Escherichia coli folP (Dihydropteroate synthase) [P0AC13]

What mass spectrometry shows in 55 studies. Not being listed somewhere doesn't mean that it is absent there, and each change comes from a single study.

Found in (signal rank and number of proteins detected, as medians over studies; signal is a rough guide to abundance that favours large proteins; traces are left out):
  cultured cells (Escherichia coli with Escherichia virus T7): rank 650 of 2700 (1 study)
  biofilm: rank 920 of 2400 (1 study)
  cultured cells: rank 840 of 1900 (49 studies, middle half 670 to 1000)
  cultured cells (Escherichia coli with Piromyces finnis): rank 890 of 1600 (1 study)
  cultured cells (Escherichia coli with Eggerthella lenta): rank 860 of 1300 (1 study)
  cultured cells (Escherichia coli with Escherichia phage hildybeyeler): rank 1200 of 2400 (1 study)

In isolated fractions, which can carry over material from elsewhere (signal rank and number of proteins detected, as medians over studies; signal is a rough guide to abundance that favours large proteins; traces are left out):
  cultured cells, soluble fraction: rank 570 of 2100 (1 study)

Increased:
  Escherichia coli MG1655 cells grown in LB | dnaKJ deletion vs wild type | 2.7x (n=2)
  Escherichia coli MG1655 cells grown in LB | dnaKJ and lon deletion vs wild type | 2.5x (n=2)
  Escherichia coli K-12 cells | norvaline added vs no addition, editing-deficient IleRS with clpB deletion | 1.5x (n=4)
  Escherichia coli MG1655 cultures grown to mid-log phase | rpoB H526Y mutant vs wild type | 2.9x (n=3)
  Escherichia coli K-12 MG1655 cells grown in Gutnick minimal medium and nitrogen-starved for 24 h | hfq deletion vs wild type | 2x (n=3)
  engineered formatotrophic Escherichia coli K4 strains carrying the mevalonate pathway plasmid | evolved K4Me2 vs K4e parental strain, during mevalonate production | 2.5x (n=4)
  engineered formatotrophic Escherichia coli K4 strains | evolved K4Me1 vs K4e parental strain | 2.5x (n=3)
  engineered formatotrophic Escherichia coli K4 strains | evolved K4Me2 vs K4e parental strain | 2.2x (n=3)
  Escherichia coli BW25113 cells grown in Mueller Hinton broth, exponential phase | tolC ybjP double deletion vs wild type, exponential phase | 1.7x (n=3)

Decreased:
  Escherichia coli K-12 MG1655 cells | L31 deletion vs wild type | 2.7x (n=3)
  Escherichia coli K-12 cells growing in LB | 90 min outgrowth vs stationary phase (0 min) | 2.9x (n=2)
  Escherichia coli K-12 MG1655 cells grown in Gutnick minimal medium and nitrogen-starved for 24 h | sdsR deletion vs wild type | 1.7x (n=3)
  soluble fraction of E. coli delta metC cells grown in minimal medium to stationary phase | Resc4 expression vs natural metC expression | 1.9x (n=3)